**cysS Cysteine--tRNA ligase in Akkermansia muciniphila**

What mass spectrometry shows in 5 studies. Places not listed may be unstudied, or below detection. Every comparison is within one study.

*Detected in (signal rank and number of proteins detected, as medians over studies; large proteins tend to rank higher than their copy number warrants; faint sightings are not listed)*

- cultured cells [#270 of 1400 (3 studies, 230 to 630)]
- feces (Mus musculus with Bacteroides caecimuris with Akkermansia muciniphila) [#2400 of 3900 (1 study)]

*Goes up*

- added Akkermansia muciniphila vs Bacteroides caecimuris alone, in control mice [feces of gnotobiotic mice colonized with Bacteroides caecimuris]: quantified only in wild type, +Akkermansia (n=6)
- added Akkermansia muciniphila vs Bacteroides caecimuris alone, in Hsp60-deleted mice [feces of gnotobiotic mice colonized with Bacteroides caecimuris]: quantified only in Hsp60 deletion, +Akkermansia (n=6)

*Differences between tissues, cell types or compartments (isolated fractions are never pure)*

- extracellular vesicles vs EV-free supernatant [secreted fractions of Akkermansia muciniphila culture medium]: 8.9x lower (n=3)